# Gossypium hirsutum LOC107911406, Luminal-binding protein 5 [A0A1U8JWS2]

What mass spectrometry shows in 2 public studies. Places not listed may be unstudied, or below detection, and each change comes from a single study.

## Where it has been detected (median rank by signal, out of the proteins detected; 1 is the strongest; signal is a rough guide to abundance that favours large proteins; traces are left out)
- mature pollen; no. 9 of 4400 (1 study)
- pollen, binucleate microspore stage; no. 24 of 4500 (1 study)
- pollen; no. 30 of 810 (1 study)
- pollen, uninucleate microspore stage; no. 72 of 4400 (1 study)
- pollen, tetrad stage; no. 84 of 4400 (1 study)
- anther; no. 400 of 3100 (1 study)
- leaf; no. 1500 of 3000 (1 study)